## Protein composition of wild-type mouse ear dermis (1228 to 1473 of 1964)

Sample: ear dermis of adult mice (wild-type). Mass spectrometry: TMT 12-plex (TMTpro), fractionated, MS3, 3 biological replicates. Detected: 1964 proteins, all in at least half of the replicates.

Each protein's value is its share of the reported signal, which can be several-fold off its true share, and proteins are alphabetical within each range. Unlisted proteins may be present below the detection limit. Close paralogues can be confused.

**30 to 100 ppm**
gene	accession	protein_name
Aarsd1	Q3THG9	Alanyl-tRNA editing protein Aarsd1
Acad8	Q9D7B6	Isobutyryl-CoA dehydrogenase, mitochondrial
Acsbg1	Q99PU5	Long-chain-fatty-acid--CoA ligase ACSBG1
Acsl4	Q9QUJ7	Long-chain-fatty-acid--CoA ligase 4
Adss2	P46664	Adenylosuccinate synthetase isozyme 2
Afg3l2	Q8JZQ2	Mitochondrial inner membrane m-AAA protease component AFG3L2
Agl	F8VPN4	Glycogen debranching enzyme
Agpat3	Q9D517	1-acyl-sn-glycerol-3-phosphate acyltransferase gamma
Ahsa1	Q8BK64	Activator of 90 kDa heat shock protein ATPase homolog 1
Alad	P10518	Delta-aminolevulinic acid dehydratase
Aldh18a1	Q9Z110	Delta-1-pyrroline-5-carboxylate synthase
Aldh1a1	P24549	Aldehyde dehydrogenase 1A1
Aldh3b1	Q80VQ0	Aldehyde dehydrogenase family 3 member B1
Ank3	G5E8K5	Ankyrin-3
Ap3m1/Ap3m2	Q9JKC8	AP-3 complex subunit mu-1
Apex1	P28352	DNA repair nuclease/redox regulator APEX1
Apool	Q78IK4	MICOS complex subunit Mic27
Arpc5l	Q9D898	Actin-related protein 2/3 complex subunit 5-like protein
Asap1	Q9QWY8	Arf-GAP with SH3 domain, ANK repeat and PH domain-containing protein 1
Atp2a3	Q64518	Sarcoplasmic/endoplasmic reticulum calcium ATPase 3
Atp6v1e1	P50518	V-type proton ATPase subunit E 1
Atp6v1h	Q8BVE3	V-type proton ATPase subunit H
Atp8a1	P70704	Phospholipid-transporting ATPase IA
Ca1	P13634	Carbonic anhydrase 1
Cacna2d1	O08532	Voltage-dependent calcium channel subunit alpha-2/delta-1
Cald1	E9QA15	Caldesmon 1
Calm3/Calm2/Calm1/…	P0DP28	Calmodulin-3
Calm4	Q9JM83	Calmodulin-4
Camk2d/Camk2g/Camk2b	Q6PHZ2	Calcium/calmodulin-dependent protein kinase type II subunit delta
Casp6	O08738	Caspase-6
Cavin3	Q91VJ2	Caveolae-associated protein 3
Cd44	P15379	CD44 antigen
Cd68	P31996	Macrosialin
Ces1c	P23953	Carboxylesterase 1C
Cfh	P06909	Complement factor H
Chchd3	Q9CRB9	MICOS complex subunit Mic19
Chmp5	Q9D7S9	Charged multivesicular body protein 5
Ckmt1	P30275	Creatine kinase U-type, mitochondrial
Cmas	Q99KK2	N-acylneuraminate cytidylyltransferase
Cmpk1	Q9DBP5	UMP-CMP kinase
Colec12	Q8K4Q8	Collectin-12
Cops2	P61202	COP9 signalosome complex subunit 2
Coro1b	Q9WUM3	Coronin-1B
Coro7	Q9D2V7	Coronin-7
Crabp1	P62965	Cellular retinoic acid-binding protein 1
Cryl1	Q99KP3	Lambda-crystallin homolog
Ctnnb1	Q02248	Catenin beta-1
Ctps1	P70698	CTP synthase 1
Ctsa	P16675	Lysosomal protective protein
Ctsl	P06797	Procathepsin L
Cyb5a	P56395	Cytochrome b5
Cyp20a1	Q8BKE6	Cytochrome P450 20A1
Dad1	P61804	Dolichyl-diphosphooligosaccharide--protein glycosyltransferase subunit DAD1
Dbi	P31786	Acyl-CoA-binding protein
Dctn4	Q8CBY8	Dynactin subunit 4
Ddt	O35215	D-dopachrome decarboxylase
Ddx19a	Q61655	ATP-dependent RNA helicase DDX19A
Ddx23	D3Z0M9	Probable ATP-dependent RNA helicase DDX23
Ddx42	Q810A7	ATP-dependent RNA helicase DDX42
Dek	Q7TNV0	Protein DEK
Deptor	Q570Y9	DEP domain-containing mTOR-interacting protein
Des	P31001	Desmin
Dhrs7	Q9CXR1	Dehydrogenase/reductase SDR family member 7
Dmd	P11531	Dystrophin
Dnajc9	Q91WN1	DnaJ homolog subfamily C member 9
Dnm1l	Q8K1M6	Dynamin-1-like protein
Dock11	A2AF47	Dedicator of cytokinesis protein 11
Dpp3	Q99KK7	Dipeptidyl peptidase 3
Dynlrb1	P62627	Dynein light chain roadblock-type 1
Ehd3	Q9QXY6	EH domain-containing protein 3
Eif2s2	Q99L45	Eukaryotic translation initiation factor 2 subunit 2
Eif4g2	Q62448	Eukaryotic translation initiation factor 4 gamma 2
Elavl1	P70372	ELAV-like protein 1
Emp2	O88662	Epithelial membrane protein 2
Enpep	P16406	Glutamyl aminopeptidase
Epb41l3	Q9WV92	Band 4.1-like protein 3
Epb42	P49222	Protein 4.2
Fam98a	Q3TJZ6	Protein FAM98A
Far1	Q922J9	Fatty acyl-CoA reductase 1
Farsb	Q9WUA2	Phenylalanine--tRNA ligase beta subunit
Fbxl20/Fbxl2	Q9CZV8	F-box/LRR-repeat protein 20
Fbxo2	Q80UW2	F-box only protein 2
Fermt2	Q8CIB5	Fermitin family homolog 2
Fkbp2	P45878	Peptidyl-prolyl cis-trans isomerase FKBP2
Fkbp4	P30416	Peptidyl-prolyl cis-trans isomerase FKBP4
G3bp1	P97855	Ras GTPase-activating protein-binding protein 1
Gdi1	P50396	Rab GDP dissociation inhibitor alpha
Gfus	P23591	GDP-L-fucose synthase
Ggh	Q9Z0L8	Gamma-glutamyl hydrolase
Gpd1l	Q3ULJ0	Glycerol-3-phosphate dehydrogenase 1-like protein
Gpd2	Q64521	Glycerol-3-phosphate dehydrogenase, mitochondrial
Gpt	Q8QZR5	Alanine aminotransferase 1
Gsta4	P24472	Glutathione S-transferase A4
Gstk1	Q9DCM2	Glutathione S-transferase kappa 1
Gstz1	Q9WVL0	Maleylacetoacetate isomerase
Hars2	Q99KK9	Histidine--tRNA ligase, mitochondrial
Hcfc1	Q61191	Host cell factor 1
Hdgfl3	Q9JMG7	Hepatoma-derived growth factor-related protein 3
Hexa	P29416	Beta-hexosaminidase subunit alpha
Hk2	O08528	Hexokinase-2
Hmgcl	P38060	Hydroxymethylglutaryl-CoA lyase, mitochondrial
Hspa12b	Q9CZJ2	Heat shock 70 kDa protein 12B
Hyi	Q8R1F5	Putative hydroxypyruvate isomerase
Iars1	Q8BU30	Isoleucine--tRNA ligase, cytoplasmic
Igf2r	Q07113	Cation-independent mannose-6-phosphate receptor
Ipo7	Q9EPL8	Importin-7
Isoc1	Q91V64	Isochorismatase domain-containing protein 1
Itga7	Q61738	Integrin alpha-7
Itgb3	O54890	Integrin beta-3
Itih3	Q61704	Inter-alpha-trypsin inhibitor heavy chain H3
Itpr2/Itpr1	Q9Z329	Inositol 1,4,5-trisphosphate-gated calcium channel ITPR2
Kctd12	Q6WVG3	BTB/POZ domain-containing protein KCTD12
Khdrbs1/Khdrbs2	Q60749	KH domain-containing, RNA-binding, signal transduction-associated protein 1
Kng1	O08677	Kininogen-1
Krt25	Q8VCW2	Keratin, type I cytoskeletal 25
Krt85	Q9Z2T6	Keratin, type II cuticular Hb5
Lamc2	Q61092	Laminin subunit gamma-2
Ldb3	Q9JKS4	LIM domain-binding protein 3
Lemd2	Q6DVA0	LEM domain-containing protein 2
Lonp1	Q8CGK3	Lon protease homolog, mitochondrial
Lss	Q8BLN5	Lanosterol synthase
Lxn	P70202	Latexin
Magt1	Q9CQY5	Dolichyl-diphosphooligosaccharide--protein glycosyltransferase subunit MAGT1
Maoa	Q64133	Amine oxidase [flavin-containing] A
Mapk1	P63085	Mitogen-activated protein kinase 1
Mapre2	Q8R001	Microtubule-associated protein RP/EB family member 2
Matn2	O08746	Matrilin-2
Mfap5	Q9QZJ6	Microfibrillar-associated protein 5
Mrpl12	Q9DB15	Large ribosomal subunit protein bL12m
Mug1/Mug2	P28665	Murinoglobulin-1
Mvd	Q99JF5	Diphosphomevalonate decarboxylase
Myg1	Q9JK81	MYG1 exonuclease
Myo1b	P46735	Unconventional myosin-Ib
Myot	Q9JIF9	Myotilin
Naalad2	Q9CZR2	N-acetylated-alpha-linked acidic dipeptidase 2
Naga	Q9QWR8	Alpha-N-acetylgalactosaminidase
Nars1	Q8BP47	Asparagine--tRNA ligase, cytoplasmic
Nck1	Q99M51	SH2/SH3 adapter protein Nck1
Nckap1	P28660	Nck-associated protein 1
Nckap1l	Q8K1X4	Nck-associated protein 1-like
Ncstn	P57716	Nicastrin
Ndrg1	Q62433	Protein NDRG1
Ndufs2	Q91WD5	NADH dehydrogenase [ubiquinone] iron-sulfur protein 2, mitochondrial
Nit2	Q9JHW2	Omega-amidase NIT2
Npc1	O35604	NPC intracellular cholesterol transporter 1
Npepl1	Q6NSR8	Probable aminopeptidase NPEPL1
Nqo2	Q9JI75	Ribosyldihydronicotinamide dehydrogenase [quinone]
Nucb2	P81117	Nucleobindin-2
Nudt21	Q9CQF3	Cleavage and polyadenylation specificity factor subunit 5
Oxr1	Q4KMM3	Oxidation resistance protein 1
Oxsr1	Q6P9R2	Serine/threonine-protein kinase OSR1
Pa2g4	P50580	Proliferation-associated protein 2G4
Pabpc4	Q6PHQ9	Polyadenylate-binding protein
Pals2	Q9JLB0	Protein PALS2
Papss2	O88428	Bifunctional 3'-phosphoadenosine 5'-phosphosulfate synthase 2
Pbdc1	Q9D0B6	Protein PBDC1
Pcna	P17918	Proliferating cell nuclear antigen
Pcolce	Q61398	Procollagen C-endopeptidase enhancer 1
Pecr	Q99MZ7	Peroxisomal trans-2-enoyl-CoA reductase
Pfkm	P47857	ATP-dependent 6-phosphofructokinase, muscle type
Pfkp	Q9WUA3	ATP-dependent 6-phosphofructokinase, platelet type
Pgam5	Q8BX10	Serine/threonine-protein phosphatase PGAM5, mitochondrial
Plaa	P27612	Phospholipase A-2-activating protein
Pld3	O35405	5'-3' exonuclease PLD3
Plin3	Q9DBG5	Perilipin-3
Plpp3	Q99JY8	Phospholipid phosphatase 3
Pofut2	Q8VHI3	GDP-fucose protein O-fucosyltransferase 2
Poldip2	Q91VA6	Polymerase delta-interacting protein 2
Polr2c	P97760	DNA-directed RNA polymerase II subunit RPB3
Ppa1	Q9D819	Inorganic pyrophosphatase
Ppp2r2a/Ppp2r2b/Ppp2r2c/…	Q6P1F6	Serine/threonine-protein phosphatase 2A 55 kDa regulatory subunit B alpha isoform
Ppp2r5a	Q6PD03	Serine/threonine-protein phosphatase 2A 56 kDa regulatory subunit alpha isoform
Ppp4c	P97470	Serine/threonine-protein phosphatase 4 catalytic subunit
Ppp4r3a	Q6P2K6	Serine/threonine-protein phosphatase 4 regulatory subunit 3A
Prkag1/Prkag2	O54950	5'-AMP-activated protein kinase subunit gamma-1
Prkar2b	P31324	cAMP-dependent protein kinase type II-beta regulatory subunit
Prpf40a	Q9R1C7	Pre-mRNA-processing factor 40 homolog A
Psmb10	O35955	Proteasome subunit beta type-10
Psmd6	Q99JI4	26S proteasome non-ATPase regulatory subunit 6
Ptgis	O35074	Prostacyclin synthase
Ptgr2	Q8VDQ1	Prostaglandin reductase 2
Ptpn6	P29351	Tyrosine-protein phosphatase non-receptor type 6
Ptpn9	O35239	Tyrosine-protein phosphatase non-receptor type 9
Ptrh2	Q8R2Y8	Peptidyl-tRNA hydrolase 2, mitochondrial
Rab1b	Q9D1G1	Ras-related protein Rab-1B
Rap2c	Q8BU31	Ras-related protein Rap-2c
Rbmxl1/Rbmx	Q91VM5	RNA binding motif protein, X-linked-like-1
Rcn3	Q8BH97	Reticulocalbin-3
Rdx	P26043	Radixin
Rela	Q04207	Transcription factor p65
Rer1	Q9CQU3	Protein RER1
Rhog	P84096	Rho-related GTP-binding protein RhoG
Rhot1	Q8BG51	Mitochondrial Rho GTPase 1
Rnpep	Q8VCT3	Aminopeptidase B
Rpl21	O09167	Large ribosomal subunit protein eL21
Rpl36	P47964	Large ribosomal subunit protein eL36
Rplp2	P99027	Large ribosomal subunit protein P2
Rprd1b	Q9CSU0	Regulation of nuclear pre-mRNA domain-containing protein 1B
Rragd	Q7TT45	Ras-related GTP-binding protein D
Rtcb	Q99LF4	RNA-splicing ligase RtcB homolog
S100a11	P50543	Protein S100-A11
Scn7a	B1AYL1	Sodium channel protein type 7 subunit alpha
Sdcbp	O08992	Syntenin-1
Septin9	Q80UG5	Septin-9
Serpinb8	O08800	Serpin B8
Serpinb9	O08797	Leukocyte elastase inhibitor
Serping1	P97290	Plasma protease C1 inhibitor
Sf3a1	Q8K4Z5	Splicing factor 3A subunit 1
Sgcb	P82349	Beta-sarcoglycan
Sh3kbp1	Q8R550	SH3 domain-containing kinase-binding protein 1
Slc25a20	Q9Z2Z6	Mitochondrial carnitine/acylcarnitine carrier protein
Slc27a6	E9Q9W4	Long-chain fatty acid transport protein 6
Slc44a1	Q6X893	Choline transporter-like protein 1
Smarca4	Q3TKT4	SWI/SNF-related matrix-associated actin-dependent regulator of chromatin subfamily A member 4
Snrpf	P62307	Small nuclear ribonucleoprotein F
Snx1	Q9WV80	Sorting nexin-1
Snx27	Q3UHD6	Sorting nexin-27
Snx3	O70492	Sorting nexin-3
Spr	Q64105	Sepiapterin reductase
Srp54	P14576	Signal recognition particle subunit SRP54
Srsf2	Q62093	Serine/arginine-rich splicing factor 2
Srsf3	P84104	Serine/arginine-rich splicing factor 3
Stag1	Q9D3E6	Cohesin subunit SA-1
Stip1	Q60864	Stress-induced-phosphoprotein 1
Stom	P54116	Stomatin
Synj1	Q8CHC4	Synaptojanin-1
Sypl1	O09117	Synaptophysin-like protein 1
Tacstd2	Q8BGV3	Tumor-associated calcium signal transducer 2
Tbcd	Q8BYA0	Tubulin-specific chaperone D
Tfg	Q9Z1A1	TFG protein
Tinagl1	Q99JR5	Tubulointerstitial nephritis antigen-like
Tmed5	Q9CXE7	Transmembrane emp24 domain-containing protein 5
Tnpo1	Q8BFY9	Transportin-1
Top1	Q04750	DNA topoisomerase 1
Tuba4a	P68368	Tubulin alpha-4A chain
Tubb2b/Tubb2a	Q9CWF2	Tubulin beta-2B chain
Uap1l1	Q3TW96	UDP-N-acetylhexosamine pyrophosphorylase-like protein 1
Uba3	Q8C878	NEDD8-activating enzyme E1 catalytic subunit
Ube2k	P61087	Ubiquitin-conjugating enzyme E2 K
Ube2n	P61089	Ubiquitin-conjugating enzyme E2 N
Unc45a	Q99KD5	Protein unc-45 homolog A
Usp9x	P70398	Ubiquitin carboxyl-terminal hydrolase 9X
Vamp8	O70404	Vesicle-associated membrane protein 8
Vapa/Vapb	Q9WV55	Vesicle-associated membrane protein-associated protein A
Wars1	P32921	Tryptophan--tRNA ligase, cytoplasmic
Yars1	Q91WQ3	Tyrosine--tRNA ligase, cytoplasmic